Dcxr (L-xylulose reductase) in Mus musculus

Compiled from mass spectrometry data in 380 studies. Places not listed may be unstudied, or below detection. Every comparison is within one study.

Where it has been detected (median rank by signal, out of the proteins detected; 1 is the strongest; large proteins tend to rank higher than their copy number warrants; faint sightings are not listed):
• type II pneumocytes  rank 160 of 1600 (1 study)
• seminal vesicle  rank 99 of 560 (1 study)
• kidney tubules  rank 380 of 6100 (2 studies, 350 to 410)
• cortical thymic epithelial cells  rank 320 of 2900 (1 study)
• alveolar type 2 cells  rank 420 of 3700 (1 study)
• prostate  rank 480 of 3100 (2 studies, 430 to 530)
• kidney  rank 630 of 4600 (29 studies, middle half 470 to 770)
• liver  rank 650 of 4500 (97 studies, middle half 480 to 850)
• bronchoalveolar lavage fluid  rank 490 of 1900 (2 studies, 260 to 720)
• splenic red pulp macrophages  rank 920 of 6400 (1 study)
• submandibular gland  rank 780 of 3900 (1 study)
• neocortex  rank 920 of 5100 (1 study)
• cultured microglia  rank 1100 of 7000 (1 study)
• trachea  rank 470 of 1300 (1 study)
• sublingual gland  rank 830 of 3900 (1 study)
• pancreas  rank 840 of 4000 (4 studies, 270 to 1200)
• lung tumor  rank 1000 of 5500 (1 study)
• cecum  rank 980 of 4200 (1 study)
• kidney cortex  rank 650 of 1700 (2 studies, 640 to 670)
• kidney (Mus musculus with Mouse kidney parvovirus)  rank 720 of 2100 (1 study)
• immortalized macrophages  rank 960 of 3400 (2 studies, 550 to 1400)
• preosteoclasts  rank 1200 of 5600 (1 study)
• skin fibroblasts  rank 1200 of 5400 (1 study)
• microglia  rank 1300 of 6000 (9 studies, middle half 890 to 1500)
• thymus  rank 1500 of 7900 (2 studies)
• primary hepatocytes  rank 1200 of 4900 (2 studies, 790 to 1600)
• lung  rank 1300 of 5000 (21 studies, middle half 910 to 1600)
• peritoneal macrophages  rank 1500 of 6800 (1 study)
• hepatocytes  rank 1300 of 5300 (4 studies, 680 to 3000)
• distal colon  rank 1400 of 6000 (1 study)
• colonic mucus  rank 720 of 1500 (1 study)
• bone marrow-derived macrophages  rank 1500 of 6100 (9 studies, middle half 1300 to 1900)
• cortical astrocytes  rank 1500 of 6500 (1 study)
• gonadal adipose tissue  rank 1500 of 6400 (1 study)
• urine  rank 870 of 2000 (1 study)
• bEnd.3 cells  rank 1400 of 5300 (2 studies, 1300 to 1600)
• calvarial osteoblasts  rank 1400 of 4800 (1 study)
• adipose tissue  rank 1700 of 6500 (1 study)
• proximal colon  rank 1600 of 5900 (1 study)
• peripheral nerve  rank 1200 of 2900 (1 study)
• large intestine  rank 1900 of 7300 (1 study)
• Paneth cells (Mus musculus with Salmonella enterica)  rank 1500 of 4600 (1 study)
• Paneth cells  rank 1500 of 4600 (1 study)
• natural killer cells  rank 1600 of 4600 (2 studies, 1000 to 2100)
• muscle  rank 1400 of 3500 (1 study)
• saliva  rank 1200 of 2700 (1 study)
• EpH4 cells  rank 1000 of 1800 (1 study)
• visceral adipose tissue  rank 1900 of 6300 (2 studies, 1300 to 2600)
• gastric epithelial cells  rank 1600 of 4400 (1 study)
• late 1-cell embryo  rank 1800 of 5200 (2 studies, 1700 to 1900)
• intestinal epithelial cells  rank 2100 of 7300 (1 study)
• late 2-cell embryo  rank 1800 of 5200 (2 studies, 1800 to 1900)
• mammary tumor cells  rank 1300 of 2800 (2 studies, 880 to 1800)
• glomerulus  rank 1700 of 4200 (5 studies, 220 to 1900)
• stomach  rank 2300 of 7700 (3 studies, 1900 to 4800)
• B16 cells  rank 1900 of 5600 (1 study)
• subcutaneous white adipose tissue  rank 2000 of 6100 (3 studies, 2000 to 2700)
• podocytes  rank 2300 of 7400 (1 study)
• subcutaneous adipose tissue  rank 2100 of 6200 (2 studies, 1500 to 2700)
• colon (Mus musculus with Citrobacter rodentium)  rank 1800 of 4700 (1 study)
• MII oocytes  rank 2000 of 5200 (2 studies, 1500 to 2400)
• immortalized bone marrow-derived macrophages  rank 1700 of 3900 (4 studies, 1600 to 2600)
• oocytes  rank 1700 of 3700 (3 studies, 1300 to 2500)
• spinal cord macrophages  rank 2500 of 8400 (1 study)
• cortico-hippocampal neurons  rank 1700 of 3800 (1 study)
• thoracic aorta  rank 2500 of 7900 (1 study)
• epididymal white adipose tissue  rank 2200 of 5500 (4 studies, 1600 to 3400)
• cardiac endothelial cells  rank 1400 of 2100 (1 study)
• reprogrammed hepatocytes  rank 1800 of 3800 (1 study)
• colon  rank 1700 of 3300 (12 studies, middle half 1400 to 2000)
• Hoxb8-derived macrophages  rank 2200 of 5100 (2 studies, 1700 to 2600)
• spleen  rank 2500 of 6600 (9 studies, middle half 2100 to 2700)
• intestine  rank 2700 of 7600 (3 studies, 1200 to 4500)
• 3T3-L1 adipocytes  rank 1500 of 2200 (1 study)
• astrocytes  rank 2600 of 6800 (2 studies, 1100 to 4000)
• colon epithelial cells  rank 2600 of 6800 (3 studies, 2300 to 2700)
• alveolar macrophages  rank 2000 of 4000 (1 study)
• kidney abscess (Mus musculus with Staphylococcus aureus)  rank 1500 of 2100 (1 study)
• bone marrow  rank 2800 of 7600 (2 studies, 2200 to 3400)
• marginal zone B cells  rank 2300 of 4900 (1 study)
• splenic marginal zone B cells  rank 2300 of 4900 (1 study)
• glomeruli  rank 3300 of 9700 (1 study)
• forebrain  rank 2900 of 7600 (1 study)
• sperm  rank 2300 of 4600 (2 studies, 1900 to 2700)
• cortex  rank 2800 of 6700 (1 study)
• γδT17 cells  rank 2700 of 6100 (1 study)
• LLC cells  rank 2600 of 5500 (1 study)
• small intestine epithelium  rank 2400 of 4900 (1 study)
• full-grown oocytes  rank 2300 of 4200 (1 study)
• skeletal muscle  rank 2000 of 3200 (1 study)
• liver sinusoidal endothelial cells  rank 2900 of 6500 (1 study)
• primary myoblasts  rank 2800 of 6000 (1 study)
• intestinal crypts  rank 2300 of 4100 (1 study)
• mammary xenograft tumor (Homo sapiens with Mus musculus)  rank 3200 of 8100 (1 study)
• CGR8 cells  rank 2800 of 6000 (1 study)
• cortical cultures  rank 2300 of 4200 (1 study)
• peritoneal mast cells  rank 2500 of 4700 (1 study)
• brain endothelial cells  rank 3100 of 7200 (1 study)
• AML cells  rank 2700 of 5600 (1 study)
• muscle-tendon junction  rank 2100 of 3400 (1 study)
• ileum  rank 2900 of 6100 (1 study)
• gonadal white adipocytes  rank 3200 of 7600 (1 study)
• leukemia stem cells  rank 2900 of 6100 (2 studies, 1700 to 4100)
• soleus muscle  rank 2700 of 5000 (2 studies, 2400 to 2900)
• embryonic fibroblasts  rank 3100 of 6400 (11 studies, middle half 2300 to 3500)
• hippocampus  rank 3100 of 6400 (8 studies, middle half 1900 to 4100)
• cancer-associated fibroblasts  rank 2900 of 5500 (1 study)
• IMG microglial cells  rank 3400 of 7700 (2 studies, 3300 to 3500)
• mini-oocytes  rank 3100 of 6000 (1 study)
• Hepa 1-6 cells  rank 3500 of 7800 (1 study)
• cortical cultures (Mus musculus with Human alphaherpesvirus 1)  rank 2600 of 4100 (1 study)
• bone marrow monocytes  rank 2600 of 4100 (1 study)
• bone marrow inflammatory monocytes  rank 3300 of 6700 (1 study)
• prefrontal cortex  rank 2900 of 5100 (1 study)
• preCFU-E bone marrow progenitors  rank 2700 of 4400 (1 study)
• left ventricle  rank 2900 of 5100 (2 studies, 2500 to 3200)
• preMegE bone marrow progenitors  rank 2600 of 4200 (1 study)
• RAW264.7 cells  rank 3000 of 5500 (2 studies, 2700 to 3300)
• embryonic stem cells  rank 3200 of 6200 (6 studies, 2900 to 4900)
• cerebral cortex  rank 3400 of 6800 (3 studies, 3200 to 3800)
• small intestine  rank 3400 of 6900 (1 study)
• fibroblasts  rank 3700 of 7900 (1 study)
• ovary  rank 3400 of 6900 (2 studies, 3300 to 3500)
• peritoneal exudate cells  rank 2900 of 4700 (1 study)
• brown adipose tissue  rank 3300 of 6000 (5 studies, 910 to 4100)
• blastocyst  rank 2800 of 4400 (3 studies, 1400 to 2900)
• diaphragm  rank 3400 of 6100 (1 study)
• CD4+ T cells  rank 3300 of 5900 (4 studies, 1600 to 5100)
• mast cells  rank 3500 of 6600 (1 study)
• activated B cells  rank 3800 of 7800 (2 studies, 3600 to 4100)
• heart left ventricle  rank 2800 of 4200 (1 study)
• Th2 cells  rank 3700 of 7200 (2 studies, 3100 to 4300)
• heart  rank 3000 of 4700 (6 studies, 1500 to 3400)
• spleen B cells  rank 3400 of 5900 (2 studies, 3200 to 3600)
• NIH-3T3 cells  rank 3700 of 6800 (3 studies, 1600 to 4700)
• thalamus  rank 4200 of 8800 (1 study)
• cerebellum  rank 3100 of 4500 (2 studies, 2100 to 4100)
• gastruloids  rank 3400 of 5500 (1 study)
• brain  rank 3800 of 6800 (14 studies, middle half 3100 to 4400)
• retina  rank 3600 of 6100 (2 studies, 2600 to 4600)
• N9 microglia  rank 3600 of 6300 (1 study)
• cytotoxic T cells  rank 3800 of 6800 (2 studies, 3400 to 4200)
• lung fibroblasts  rank 3900 of 7100 (1 study)
• B cells  rank 3900 of 6800 (2 studies, 2700 to 5100)
• right ventricle  rank 3400 of 5100 (1 study)
• right atrium  rank 3600 of 5500 (2 studies, 3500 to 3700)
• midbrain  rank 3500 of 5100 (1 study)
• sciatic nerve  rank 4000 of 6700 (4 studies, 1600 to 4900)
• left atrium  rank 3600 of 5300 (2 studies, 3500 to 3700)
• CD8+ T cells  rank 4400 of 7700 (4 studies, 1800 to 5100)
• J774A.1 cells  rank 4000 of 5900 (1 study)
• kidney glomerulus  rank 4800 of 8800 (1 study)
• spinal cord stem cell cultures  rank 4700 of 7700 (1 study)
• tenocytes  rank 4200 of 6200 (1 study)
• blood myeloid cells  rank 4200 of 6000 (1 study)
• striatum  rank 4900 of 8300 (2 studies, 4900 to 5000)
• neuroblastoma tumor  rank 5000 of 8200 (2 studies, 3000 to 7000)
• hepatoma cells  rank 5300 of 8600 (1 study)
• B16-F10 cells  rank 5100 of 7400 (1 study)
• testis  rank 5500 of 8400 (3 studies, 3000 to 7100)

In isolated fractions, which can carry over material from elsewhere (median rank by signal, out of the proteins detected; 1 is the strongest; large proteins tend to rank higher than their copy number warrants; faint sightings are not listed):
• liver, cytoplasm  rank 410 of 6600 (1 study)
• liver, post-nuclear supernatant  rank 470 of 3800 (1 study)
• liver, membranes  rank 720 of 3500 (1 study)
• lung, extracellular vesicles  rank 730 of 3600 (1 study)
• bone marrow, cytoplasm  rank 1800 of 7300 (1 study)
• kidney, nuclear extract  rank 2100 of 7200 (1 study)

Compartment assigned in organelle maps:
• cytoplasm (UniProt gives membrane and apical cell membrane)  liver

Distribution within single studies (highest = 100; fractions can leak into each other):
• kidney 100, liver 95, brain 16
• kidney 100, lung 12, spleen 11, thymus 4
• microglia 100, cultured microglia 48, BV-2 cells 39
• liver 100, kidney 82, brain 19
• kidney 100, liver 99, lung 41, gonadal adipose tissue 33, down to heart 8

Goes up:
• Lactobacillus reuteri lysate vs untreated, day 2 of differentiation, in 3T3-L1 adipocytes differentiated in culture: 2.4× (n=4)
• rapamycin vs no rapamycin, both with anti-IgM + anti-CD40 + IL-4, in primary B cells from mouse lymph nodes, activated in culture: 3.4× (n=3)
• PGN4.9 nanoadjuvant vs no nanoadjuvant, in IL-4-polarised macrophages, in bone marrow-derived macrophages from C57BL/6 mice differentiated in culture with M-CSF: 1.9× (n=3)
• 4 weeks vs 1 week of age, in brain of C57BL/6J mice: 2× (n=9)
• Zbed6 knockout vs wild type, in C2C12 mouse myoblast cells: 1.7×
• Beng50 vs untreated, wild-type cells, in cultured mouse cells with wild-type ZNG1: 2.2× (n=4)
• ZNG1 mutant vs wild type, both with Beng50, in cultured mouse cells with mutant ZNG1 vs cultured mouse cells with wild-type ZNG1: 1.6× (n=4)
• day 3 vs day 0 of reprogramming, CYLD-deficient, in mouse embryonic fibroblasts and early iPSC colonies during reprogramming with Yamanaka factors: 1.9× (n=3)
• Wdr7 knockout vs control sgRNA, in post-nuclear supernatant of doxycycline-induced Cas9 mouse embryonic fibroblasts: 1.8× (n=4)
• PD0325901 only (CHIR99021 withdrawn) for 3 days vs 2iL, in mouse E14Tg2a embryonic stem cells: 2.1× (n=3)
• 96 h vs 0 h, in mouse embryonic stem cell-derived gastruloids: 1.8× (n=3)
• 120 h vs 0 h, in mouse embryonic stem cell-derived gastruloids: 2.8× (n=3)
• 4 weeks vs 1 week of age, in kidney of C57BL/6J mice: 3.4× (n=10)
• 4 weeks vs 1 week of age, in liver of C57BL/6J mice: 2.2× (n=10)
• Neisseria OMVs (50 µg/mL, 24 h) vs PBS, in mouse macrophages in culture: 2.2× (n=3)
• GCN2iB vs DMSO, in low arginine medium, in mouse MBEC4 brain microvascular endothelial cells: 1.6× (n=3)
• day 21 vs day 7 of osteogenic differentiation, in matrix vesicles isolated from extracellular matrix of MC3T3-E1 mouse osteoblast cultures: 1.5× (n=3)
• Ndufs4 knockout vs non-targeting control, in allograft tumors of mouse melanoma cells grown in C57BL/6 mice: 1.9× (n=4)
• tirapazamine-resistant subline (kept in 5 µM tirapazamine) vs parental line, in mouse MH22a hepatoma cells: 1.7× (n=3)
• Tmed6 knockdown vs control, in mouse MIN6 pancreatic beta-cells: 1.5× (n=4)
• EVs from cytokine-treated cells vs EVs from untreated cells, in small extracellular vesicles secreted by mouse MIN6 beta cells: quantified only in cytokine EVs (n=3)
• E15.5 vs E14, in neocortex lysate of CD-1 mice: 1.8× (n=3)
• postnatal day 21 vs day 15, in oocytes isolated from mouse ovaries: 2.6× (n=6)
• beta-cell Vps41 knockout vs floxed control, in pancreatic islets of female mice: 2× (n=3)
• Psmb7 knockout vs ROSA control knockout, both stimulated with LPS, in RAW264.7-Dox-Cas9 mouse macrophage cells with Cas9 induced by doxycycline: 1.6× (n=3)
• early diplotene vs late pachytene spermatocytes, in sorted male germ cells from mouse testis: 1.8× (n=3)
• 4 weeks vs 1 week of age, in spleen of C57BL/6J mice: 2.5× (n=10)
• NHWD870 (4 mg/kg, 3 weeks) vs untreated, in testis of six-week-old male C57 mice: 1.4× (n=3)

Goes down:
• low-quality vs standard-quality feeder layer, medium at 6 h, in conditioned medium of lethally irradiated mouse 3T3-J2 fibroblast feeder cells: 3.4× (n=3)
• low-quality vs standard-quality feeder layer, medium at 16 h, in conditioned medium of lethally irradiated mouse 3T3-J2 fibroblast feeder cells: 4.9× (n=3)
• activated vs naive, in primary B cells from mouse lymph nodes: 1.6× (n=3)
• anti-CD40 + IL-4 (40 h) vs naive, in B cells purified from lymph nodes of adult C57BL/6 mice: 2.6× (n=3)
• anti-IgM (40 h) vs naive, in B cells purified from lymph nodes of adult C57BL/6 mice: 2.8× (n=3)
• anti-IgM + anti-CD40 (40 h) vs naive, in B cells purified from lymph nodes of adult C57BL/6 mice: 4.2× (n=3)
• anti-IgM + anti-CD40 + IL-4 (40 h) vs naive, in B cells purified from lymph nodes of adult C57BL/6 mice: 4× (n=3)
• anti-IgM + IL-4 (40 h) vs naive, in B cells purified from lymph nodes of adult C57BL/6 mice: 3.8× (n=3)
• Compound 27 Elovl1 inhibitor (7 days) vs vehicle, in membrane fraction of bone marrow cells from INR leukemic mice co-cultured with bone marrow endothelial cells: 1.7× (n=3)
• leukemia with homozygous mutant IL7R vs control pro/pre-B cells, in sorted CD45-intermediate B220-intermediate IgM-negative pro- and pre-B cell precursors from bone marrow of mice: 1.7× (n=3)
• late G1 (high phospho-Rb) vs G0/early G1 (low phospho-Rb), in activated OT-1 CD8 T cells expanded in culture from mouse lymph nodes, fixed and sorted by cell cycle phase: 2× (n=3)
• DSS colitis day 80 vs healthy, in decellularized extracellular matrix of colon from mice: 1.9× (n=5)
• wild-type C. rodentium-attached cells (6 dpi) vs uninfected, in EpCAM+ colonic epithelial cells sorted from distal colon of C57BL/6 mice: 2.4× (n=3)
• CRM12 C. rodentium-attached cells (6 dpi) vs uninfected, in EpCAM+ colonic epithelial cells sorted from distal colon of C57BL/6 mice: 2.2× (n=3)
• 48 h of epiblast-like cell induction vs untreated, in mouse embryonic stem cells (E14TG2a) differentiated towards epiblast-like cells: 1.9× (n=4)
• epiblast-like stem cells (72 h) vs 2iL ground state, in mouse E14Tg2a embryonic stem cells: 1.5× (n=3)
• 48 h vs 0 h, in mouse embryonic stem cell-derived gastruloids: 1.8× (n=3)
• wild-type Citrobacter rodentium infection vs uninfected, in intestinal epithelial cells isolated from the colon of mice: 1.5× (n=2)
• unilateral ureteral obstruction vs sham operation, in kidney of adult mice: 16× (n=5)
• liver-specific Uox knockout vs control, in kidney of mice with hepatocyte-specific Uox deletion and control mice: 1.7× (n=6)
• hepatocyte-specific HyD-LIR-Venus expression (Alb-Cre) vs HyD-LIR flox/flox control without Cre, in livers of 5-week-old HyD-LIR flox/flox mice: 2.3×
• Apc/Smad4 intestinal cancer cachexia vs wild-type littermates, males, in liver of C57BL/6N-background mice: 1.3× (n=2)
• SEKI melanoma xenograft cachexia vs tumour-free controls, females, in liver of BALB/c nude mice: 1.4× (n=2)
• CCl4 vs olive oil control, in liver of male C57BL/6 mice: 1.7× (n=3)
• hepatocyte Tsc1 knockout vs wild type, in livers of adult female mice after 24 h fasting: 1.3× (n=4)
• hepatocyte Tsc1 knockout with RagA GTP vs wild type, in livers of adult female mice after 24 h fasting: 1.8× (n=4)
• advanced NASH (fibrotic) vs normal, in liver of mice: 1.8× (n=8)
• polypharmacy vs untreated control, in liver of aged male C57BL/6J mice: 1.6× (n=8)
• liver-specific Lonp1 knockout vs wild type, in liver of mice: 1.7× (n=3)
• hepatocyte-specific Atg7 knockout vs control, in cytoplasmic fraction of livers from 3-month-old C57BL/6 mice: 1.9×
• 32 °C vs 37 °C, both in 350 mOsm/l medium, in quiescent primary lung fibroblasts from mice, grown to confluence in culture: 1.3× (n=2)
• low arginine vs normal arginine medium, both with DMSO, in mouse MBEC4 brain microvascular endothelial cells: 1.7× (n=3)

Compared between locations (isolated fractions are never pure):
• cTECs vs mTECs, in Mus musculus: 1.7× higher (n=3)
• kidney vs brain, in Mus musculus: 6× higher (n=2)
• kidney vs brain, in Mus musculus: 4.3× higher (n=2)
• abscess vs cortex, 4 days post infection, in Mus musculus: 3.8× lower (n=3)
• liver vs brain, in Mus musculus: 5.8× higher (n=2)
• liver vs brain, in Mus musculus: 5.3× higher (n=2)
• lung vs kidney, in Mus musculus: 9.2× lower (n=3)
• lung vs liver, ZT7, in Mus musculus nuclear extract: 1.6× higher (n=3)
• lung vs liver, ZT10, in Mus musculus nuclear extract: 3.5× lower (n=3)
• thymus vs spleen, in Mus musculus: 3.7× lower (n=3)